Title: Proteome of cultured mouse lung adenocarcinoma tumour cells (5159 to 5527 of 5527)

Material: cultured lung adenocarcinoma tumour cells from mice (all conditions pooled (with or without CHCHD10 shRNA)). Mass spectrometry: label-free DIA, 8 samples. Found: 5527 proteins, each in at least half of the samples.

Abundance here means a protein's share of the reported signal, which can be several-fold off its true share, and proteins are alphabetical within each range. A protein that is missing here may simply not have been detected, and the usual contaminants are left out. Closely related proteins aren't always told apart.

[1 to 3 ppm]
Phosphatidylserine lipase ABHD16A (Abhd16a); BRCA1-A complex subunit Abraxas 1 (Abraxas1); Acyl-CoA dehydrogenase family member 11 (Acad11); Lysosomal acid phosphatase (Acp2); Methylmalonate-semialdehyde/malonate-semialdehyde dehydrogenase [acylating], mitochondrial (Aldh6a1); Alpha-1,2-mannosyltransferase ALG9 (Alg9); N-acetylglucosamine-6-phosphate deacetylase (Amdhd2); AP-5 complex subunit zeta-1 (Ap5z1); Armadillo-like helical domain-containing protein 3 (Armh3); Histone-lysine N-methyltransferase ASH1L (Ash1l); Cyclic AMP-dependent transcription factor ATF-2 (Atf2); Ataxin-7-like protein 3B (Atxn7l3b); Beta-1,3-galactosyltransferase 6 (B3galt6); D-beta-hydroxybutyrate dehydrogenase, mitochondrial (Bdh1); Class E basic helix-loop-helix protein 40 (Bhlhe40); Baculoviral IAP repeat-containing protein 2 (Birc2); Bridge-like lipid transfer protein family member 1 (Bltp1); Cell division control protein 45 homolog (Cdc45); Cell division cycle-associated protein 2 (Cdca2); CUB domain-containing protein 1 (Cdcp1); DNA replication factor Cdt1 (Cdt1); Centrosomal protein of 162 kDa (Cep162); Centrosomal protein of 164 kDa (Cep164); Centrosomal protein of 41 kDa (Cep41); Centrosomal protein of 57 kDa (Cep57).
Centrosomal protein of 76 kDa (Cep76); Centrobin (Cntrob); Coronin-2A (Coro2a); DENN domain-containing protein 2B (Dennd2b); Desmoplakin (Dsp); Dystrobrevin beta (Dtnb); Dual specificity tyrosine-phosphorylation-regulated kinase 1A (Dyrk1a); EEF1A lysine methyltransferase 4 (Eef1akmt4); Elongin-A (Eloa); Ectopic P granules protein 5 homolog (Epg5); Exostosin-2 (Ext2); Protein FAM118B (Fam118b); F-box only protein 28 (Fbxo28); F-box only protein 38 (Fbxo38); Polyphosphoinositide phosphatase (Fig4); FIGNL1-interacting regulator of recombination and mitosis (Firrm); Peptidyl-prolyl cis-trans isomerase FKBP7 (Fkbp7); FK506-binding protein-like (Fkbpl); Ketosamine-3-kinase (Fn3krp); Focadhesin (Focad); Transcription factor GATA-6 (Gata6); Gap junction alpha-1 protein (Gja1); N-acetylglucosamine-1-phosphotransferase subunits alpha/beta (Gnptab); Golgi integral membrane protein 4 (Golim4); Glycerol-3-phosphate acyltransferase 3 (Gpat3).
3-hydroxy-3-methylglutaryl-coenzyme A reductase (Hmgcr); Immunoglobulin superfamily member 8 (Igsf8); Chromatin-remodeling ATPase INO80 (Ino80); Probable E3 ubiquitin-protein ligase IRF2BPL (Irf2bpl); Integrin beta-3 (Itgb3); Probable JmjC domain-containing histone demethylation protein 2C (Jmjd1c); Transcription factor Jun (Jun); Cysteine-rich protein 2-binding protein (Kat14); Kelch domain-containing protein 10 (Klhdc10); Protein lin-54 homolog (Lin54); LIX1-like protein (Lix1l); Macoilin (Maco1); Microtubule-associated protein tau (Mapt); Mediator of RNA polymerase II transcription subunit 10 (Med10); E3 ubiquitin-protein ligase MIB1 (Mib1); Midnolin (Midn); M-phase phosphoprotein 8 (Mphosph8); Myelin protein zero-like protein 1 (Mpzl1); Metallothionein-1 (Mt1); Myotubularin (Mtm1); NADH-ubiquinone oxidoreductase chain 1 (Mtnd1); NGFI-A-binding protein 1 (Nab1); Alpha-N-acetylgalactosaminidase (Naga); Nuclear factor interleukin-3-regulated protein (Nfil3); NHS-like protein 1 (Nhsl1).
Ninein-like protein (Ninl); NACHT, LRR and PYD domains-containing protein 4C (Nlrp4c); NPC intracellular cholesterol transporter 1 (Npc1); tRNA (cytosine(72)-C(5))-methyltransferase NSUN6 (Nsun6); Prolyl 3-hydroxylase 1 (P3h1); Peptidyl-glycine alpha-amidating monooxygenase (Pam); Programmed cell death protein 2-like (Pdcd2l); 3',5'-cyclic-AMP phosphodiesterase 4D (Pde4d); [Pyruvate dehydrogenase (acetyl-transferring)] kinase isozyme 1, mitochondrial (Pdk1); Peroxisome assembly protein 26 (Pex26); PH domain leucine-rich repeat-containing protein phosphatase 1 (Phlpp1); E3 SUMO-protein ligase PIAS2 (Pias2); Serine/threonine-protein kinase N3 (Pkn3); Phospholipase D2 (Pld2); Pleckstrin-2 (Plek2); POC1 centriolar protein homolog A (Poc1a); DNA-directed RNA polymerase III subunit RPC5 (Polr3e); Protein O-mannosyl-transferase 1 (Pomt1); Serine/threonine-protein phosphatase 2A 56 kDa regulatory subunit beta isoform (Ppp2r5b); Inactive tyrosine-protein kinase PRAG1 (Prag1); Serine/threonine-protein kinase D2 (Prkd2); Ral GTPase-activating protein subunit beta (Ralgapb); Ras association domain-containing protein 1 (Rassf1); RCC1 and BTB domain-containing protein 2 (Rcbtb2); Proto-oncogene c-Rel (Rel).
Regulator of microtubule dynamics protein 3 (Rmdn3); Ribonuclease H2 subunit A (Rnaseh2a); Replication termination factor 2 (Rtf2); RUN and FYVE domain-containing protein 2 (Rufy2); Protein S100-A11 (S100a11); Protein S100-A16 (S100a16); Myotubularin-related protein 13 (Sbf2); Scavenger receptor class A member 3 (Scara3); Shugoshin 2A (Sgo2a); Homeobox protein SIX5 (Six5); Mitochondrial adenyl nucleotide antiporter SLC25A25 (Slc25a25); Solute carrier family 35 member G2 (Slc35g2); Nonsense-mediated mRNA decay factor SMG7 (Smg7); Sorting nexin-19 (Snx19); Protein sprouty homolog 2 (Spry2); SPRY domain-containing protein 4 (Spryd4); Synaptojanin-1 (Synj1); Transmembrane protein 106B (Tmem106b); Transmembrane protein 209 (Tmem209); DNA topoisomerase 3-alpha (Top3a); E3 ubiquitin-protein ligase TRIM8 (Trim8); Transient receptor potential cation channel subfamily A member 1 (Trpa1); tRNA-splicing endonuclease subunit Sen54 (Tsen54); Tetratricopeptide repeat protein 5 (Ttc5); Terminal uridylyltransferase 4 (Tut4).
E3 ubiquitin-protein ligase E3D (Ube3d); UDP-glucuronosyltransferase 1A7 (Ugt1a7); Uroporphyrinogen decarboxylase (Urod); Ubiquitin carboxyl-terminal hydrolase 42 (Usp42); USP6 N-terminal-like protein (Usp6nl); Vezatin (Vezt); von Hippel-Lindau disease tumor suppressor (Vhl); WD repeat-containing protein 53 (Wdr53); WD repeat-containing protein 54 (Wdr54); Zinc finger E-box-binding homeobox 1 (Zeb1); Zinc finger FYVE domain-containing protein 16 (Zfyve16); Zinc finger matrin-type protein 1 (Zmat1); Zinc finger protein 143 (Znf143).

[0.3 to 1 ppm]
Alpha- and gamma-adaptin-binding protein p34 (Aagab); ATP-binding cassette sub-family D member 1 (Abcd1); Transcription factor Gibbin (Ahdc1); A-kinase anchor protein 12 (Akap12); Centrosome-associated protein ALMS1 (Alms1); Angiomotin-like protein 2 (Amotl2); Cyclic AMP-dependent transcription factor ATF-6 beta (Atf6b); Probable phospholipid-transporting ATPase IIB (Atp9b); Bromo adjacent homology domain-containing 1 protein (Bahd1); BCL-6 corepressor-like protein 1 (Bcorl1); BEN domain-containing protein 3 (Bend3); Breast cancer type 1 susceptibility protein homolog (Brca1); Complement component 1 Q subcomponent-binding protein, mitochondrial (C1qbp); Phospholipid transfer protein C2CD2L (C2cd2l); CCN family member 1 (Ccn1); Cyclin-C (Ccnc); 2',3'-cyclic-nucleotide 3'-phosphodiesterase (Cnp); Centriolin (Cntrl); Protein cordon-bleu (Cobl); Cryptochrome-2 (Cry2); CBP80/20-dependent translation initiation factor (Ctif); Fractalkine (Cx3cl1); Serine/threonine-protein kinase DCLK2 (Dclk2); Differentially expressed in FDCP 6 (Def6); DEP domain-containing protein 1B (Depdc1b); Protein downstream neighbor of Son (Donson).
Cilium assembly protein DZIP1L (Dzip1l); Erythroid differentiation-related factor 1 (Edrf1); Endoplasmic reticulum lectin 1 (Erlec1); Fanconi anemia group A protein homolog (Fanca); F-box only protein 11 (Fbxo11); F-box only protein 5 (Fbxo5); Tyrosine-protein kinase Fer (Fer); Folliculin (Flcn); FLYWCH-type zinc finger-containing protein 1 (Flywch1); FERM domain-containing protein 4B (Frmd4b); Galactose-1-phosphate uridylyltransferase (Galt); GDP-D-glucose phosphorylase 1 (Gdpgp1); Guanine nucleotide-binding protein G(i) subunit alpha-1 (Gnai1); Glycerol-3-phosphate acyltransferase 1, mitochondrial (Gpam); G patch domain-containing protein 1 (Gpatch1); Genetic suppressor element 1 (Gse1); General transcription factor IIH subunit 1 (Gtf2h1); Histone deacetylase 4 (Hdac4); Intraflagellar transport protein 80 homolog (Ift80); Intraflagellar transport-associated protein (Iftap); Interleukin-6 receptor subunit beta (Il6st); Inositol hexakisphosphate kinase 1 (Ip6k1); IQ motif and SEC7 domain-containing protein 2 (Iqsec2); Centromere protein R (Itgb3bp); Inositol-trisphosphate 3-kinase C (Itpkc); Inositol 1,4,5-trisphosphate-gated calcium channel ITPR2 (Itpr2).
Katanin p80 WD40 repeat-containing subunit B1 (Katnb1); Lysine-specific demethylase 4A (Kdm4a); Kinesin-like protein KIF18A (Kif18a); Kinesin-like protein KIF3C (Kif3c); Kelch-like protein 26 (Klhl26); Kinase suppressor of Ras 1 (Ksr1); Leucine-rich repeats and immunoglobulin-like domains protein 1 (Lrig1); LysM and putative peptidoglycan-binding domain-containing protein 1 (Lysmd1); Mitogen-activated protein kinase kinase kinase 11 (Map3k11); Microtubule-associated protein 6 (Map6); E3 ubiquitin-protein ligase MARCHF7 (Marchf7); Mitofusin-2 (Mfn2); Protein AF-9 (Mllt3); Large ribosomal subunit protein bL33m (Mrpl33); Microtubule cross-linking factor 3 (Mtcl3); Nuclear apoptosis-inducing factor 1 (Naif1); Nuclear receptor coactivator 7 (Ncoa7); Serine/threonine-protein kinase Nek1 (Nek1); Serine/threonine-protein kinase Nek4 (Nek4); Nucleoside diphosphate kinase 6 (Nme6); Inositol polyphosphate 5-phosphatase OCRL (Ocrl); Protein OSCP1 (Oscp1); Protein mono-ADP-ribosyltransferase PARP10 (Parp10); Protein mono-ADP-ribosyltransferase PARP12 (Parp12); Pre-B-cell leukemia transcription factor 3 (Pbx3); Protein-L-isoaspartate O-methyltransferase domain-containing protein 2 (Pcmtd2).
Proprotein convertase subtilisin/kexin type 9 (Pcsk9); Programmed cell death protein 7 (Pdcd7); Peflin (Pef1); Glucose 1,6-bisphosphate synthase (Pgm2l1); PH domain leucine-rich repeat-containing protein phosphatase 2 (Phlpp2); Phosphatidylinositol 4-kinase beta (Pi4kb); E3 SUMO-protein ligase PIAS3 (Pias3); Phosphatidylinositol 3-kinase regulatory subunit alpha (Pik3r1); Tissue-type plasminogen activator (Plat); Pleckstrin homology domain-containing family A member 1 (Plekha1); Pleckstrin homology domain-containing family H member 2 (Plekhh2); Pleckstrin homology domain-containing family O member 2 (Plekho2); Phosphomevalonate kinase (Pmvk); Calcineurin subunit B type 1 (Ppp3r1); Proline-rich protein 12 (Prr12); Tyrosine-protein phosphatase non-receptor type 18 (Ptpn18); Receptor-type tyrosine-protein phosphatase epsilon (Ptpre); Rap guanine nucleotide exchange factor 2 (Rapgef2); Ras GTPase-activating protein 2 (Rasa2); Ras association domain-containing protein 2 (Rassf2); Ras association domain-containing protein 6 (Rassf6); RCC1-like G exchanging factor-like protein (Rcc1l); DNA-binding protein RFX7 (Rfx7); Serine/threonine-protein kinase RIO2 (Riok2); E3 ubiquitin-protein ligase RLIM (Rlim); E3 ubiquitin-protein ligase RNFT1 (Rnft1).
Rotatin (Rttn); Protein Smaug homolog 1 (Samd4a); Histone deacetylase complex subunit SAP18 (Sap18); Suppressor APC domain-containing protein 2 (Sapcd2); Syntenin-2 (Sdcbp2); Sodium- and chloride-dependent glycine transporter 1 (Slc6a9); Sprouty-related, EVH1 domain-containing protein 1 (Spred1); Signal-transducing adaptor protein 2 (Stap2); Serine/threonine-protein kinase STK11 (Stk11); Stonin-2 (Ston2); Formylglycine-generating enzyme (Sumf1); TGF-beta-activated kinase 1 and MAP3K7-binding protein 2 (Tab2); TBC1 domain family member 10A (Tbc1d10a); TBC1 domain family member 7 (Tbc1d7); Transcription factor EB (Tfeb); Transforming growth factor-beta receptor-associated protein 1 (Tgfbrap1); TERF1-interacting nuclear factor 2 (Tinf2); Transducin-like enhancer protein 4 (Tle4); Serine/threonine-protein kinase tousled-like 2 (Tlk2); Transmembrane and coiled-coil domains protein 1 (Tmcc1); Transmembrane protein 131-like (Tmem131l); Taperin (Tprn); Tripartite motif-containing protein 26 (Trim26); Peroxisomal leader peptide-processing protease (Tysnd1); Ufm1-specific protease 2 (Ufsp2); Ubiquinol-cytochrome c reductase complex assembly factor 5 (Uqcc5).
Up-regulator of cell proliferation (Urgcp); Uroporphyrinogen-III synthase (Uros); Ubiquitin carboxyl-terminal hydrolase 1 (Usp1); Something about silencing protein 10 (Utp3); Guanine nucleotide exchange factor VAV2 (Vav2); Very low-density lipoprotein receptor (Vldlr); Vacuolar protein sorting-associated protein 37C (Vps37c); Protein YIPF5 (Yipf5); Zinc finger and BTB domain-containing protein 1 (Zbtb1); AN1-type zinc finger protein 5 (Zfand5); Zinc finger protein 64 (Zfp64); Zinc finger protein 646 (Zfp646); Protrudin (Zfyve27); Zinc finger protein OZF (Znf146); Zinc finger protein 280D (Znf280d); Zinc finger protein 629 (Znf629); Zinc finger and SCAN domain-containing protein 21 (Zscan21).

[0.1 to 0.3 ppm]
Rho guanine nucleotide exchange factor 28 (Arhgef28); Transcription factor TFIIIB component B'' homolog (Bdp1); Calcium/calmodulin-dependent protein kinase type II subunit beta (Camk2b); Centriolar coiled-coil protein of 110 kDa (Ccp110); CDK5 regulatory subunit-associated protein 3 (Cdk5rap3); Centrosomal protein of 128 kDa (Cep128); Cilia- and flagella-associated protein 97 (Cfap97); Rab proteins geranylgeranyltransferase component A 2 (Chml); Conserved oligomeric Golgi complex subunit 5 (Cog5).
Protein cramped-like (Cramp1); Dipeptidyl peptidase 8 (Dpp8); Dual specificity protein phosphatase 19 (Dusp19); Endoplasmic reticulum-Golgi intermediate compartment protein 3 (Ergic3); Steroid hormone receptor ERR1 (Esrra); Hepatocyte nuclear factor 3-alpha (Foxa1); Glioma pathogenesis-related protein 1 (Glipr1); E3 ubiquitin-protein ligase HACE1 (Hace1); HIRA-interacting protein 3 (Hirip3).
Islet cell autoantigen 1 (Ica1); Intraflagellar transport protein 57 homolog (Ift57); Inositol hexakisphosphate kinase 2 (Ip6k2); N-lysine methyltransferase KMT5A (Kmt5a); Leucine-zipper-like transcriptional regulator 1 (Lztr1); Nuclear protein MDM1 (Mdm1); Multiple epidermal growth factor-like domains protein 8 (Megf8); GATOR2 complex protein MIOS (Mios); Metallothionein-2 (Mt2).
Mdm2-binding protein (Mtbp); Cytochrome c oxidase subunit 2 (Mtco2); NCK-interacting protein with SH3 domain (Nckipsd); Nuclear envelope integral membrane protein 1 (Nemp1); Neuralized-like protein 4 (Neurl4); Nitric oxide synthase-interacting protein (Nosip); Pro-neuregulin-1, membrane-bound isoform (Nrg1); Non-structural maintenance of chromosomes element 3 homolog (Nsmce3); FMR1-interacting protein NUFIP1 (Nufip1).
OTU domain-containing protein 1 (Otud1); Protein mono-ADP-ribosyltransferase PARP14 (Parp14); Protein mono-ADP-ribosyltransferase PARP4 (Parp4); POZ (BTB) and AT hook-containing zinc finger 1 (Patz1); Phosphatidylinositol 4-phosphate 5-kinase type-1 gamma (Pip5k1c); Polycystin-1 (Pkd1); Pleckstrin homology domain-containing family M member 1 (Plekhm1); Protein O-linked-mannose beta-1,4-N-acetylglucosaminyltransferase 2 (Pomgnt2); GTP-binding protein REM 2 (Rem2).
Protein Shroom4 (Shroom4); Structure-specific endonuclease subunit SLX4 (Slx4); Synaptotagmin-like protein 5 (Sytl5); Protein TALPID3 (Talpid3); TBC1 domain family member 10B (Tbc1d10b); Transcription factor E3 (Tfe3); Cytotoxic granule associated RNA binding protein TIA1 (Tia1); E3 ubiquitin-protein ligase TRIM37 (Trim37); Probable tRNA (uracil-O(2)-)-methyltransferase (Trmt44).
Thioredoxin domain-containing protein 15 (Txndc15); Ubiquitin carboxyl-terminal hydrolase 54 (Usp54); WASP homolog-associated protein with actin, membranes and microtubules (Whamm); mRNA decay activator protein ZFP36L1 (Zfp36l1).

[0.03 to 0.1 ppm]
BRCA1-associated RING domain protein 1 (Bard1); BCL-6 corepressor (Bcor); Protein bicaudal D homolog 1 (Bicd1); Golgi-resident adenosine 3',5'-bisphosphate 3'-phosphatase (Bpnt2); Chromobox protein homolog 2 (Cbx2); Coiled-coil domain-containing protein 14 (Ccdc14); DNA excision repair protein ERCC-1 (Ercc1); DNA excision repair protein ERCC-5 (Ercc5); Non-histone chromosomal protein HMG-17 (Hmgn2); DNA-binding protein inhibitor ID-3 (Id3); Protein Jade-1 (Jade1); Lysine-specific demethylase 6B (Kdm6b); Lysyl oxidase homolog 3 (Loxl3); MAP kinase-activating death domain protein (Madd); Ubiquitin carboxyl-terminal hydrolase MINDY-2 (Mindy2); Pecanex-like protein 3 (Pcnx3); Protein Njmu-R1 (Q9CYI0); RNA exonuclease 1 homolog (Rexo1); Plasminogen activator inhibitor 1 (Serpine1); DNA topoisomerase I, mitochondrial (Top1mt); TNF receptor-associated factor 4 (Traf4); tRNA dimethylallyltransferase (Trit1).

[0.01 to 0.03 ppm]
Phosphatidate cytidylyltransferase 2 (Cds2); Nephrocystin-1 (Nphp1); Plexin-A2 (Plxna2); Trinucleotide repeat-containing gene 18 protein (Tnrc18).